## ubiquitinyl hydrolase 1 (Usp10) in Drosophila melanogaster

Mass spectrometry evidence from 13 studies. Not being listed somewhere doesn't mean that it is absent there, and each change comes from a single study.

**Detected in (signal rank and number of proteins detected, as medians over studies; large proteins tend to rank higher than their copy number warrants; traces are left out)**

prepupa  rank 1400 of 6900 (1 study)
S2R+ cells  rank 1200 of 4200 (1 study)
embryo  rank 1100 of 1600 (1 study)
testis  rank 2000 of 5700 (1 study)
larva  rank 2400 of 5100 (2 studies, 1400 to 3400)
head  rank 3500 of 5800 (2 studies, 3400 to 3600)

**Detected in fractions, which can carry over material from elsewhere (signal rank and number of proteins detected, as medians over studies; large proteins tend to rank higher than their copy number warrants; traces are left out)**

L2-4 cells, chromatin  rank 780 of 3400 (1 study)
L2-4 cells, soluble nuclear extract  rank 860 of 3800 (1 study)
L2-4 cells, final pellet  rank 950 of 3300 (1 study)
embryo, nucleus  rank 1100 of 3600 (1 study)

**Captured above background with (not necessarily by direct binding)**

NeutrAvidin pull-downs of biotinylated proteins from fat body of non-ablated Drosophila melanogaster larvae, sampled at the 0 h time point; cytosolic V5-TurboID vs lacZ without TurboID: 110x (n=3)
streptavidin pull-downs of biotinylated proteins from Drosophila S2 cells; dSTING-MiniTurbo pull-down vs EGFP control: 3.9x (n=6)
anti-GFP pull-downs from salivary glands of third instar Drosophila melanogaster larvae; MIM-Emerald pull-down vs yw control pull-down: 3.4x (n=4)
streptavidin pull-downs from testes lysates of Drosophila expressing GFP nanobody-TurboID; Cmb:GFP with GFP nanobody-TurboID vs flies without Cmb:GFP: 2.5x (n=3)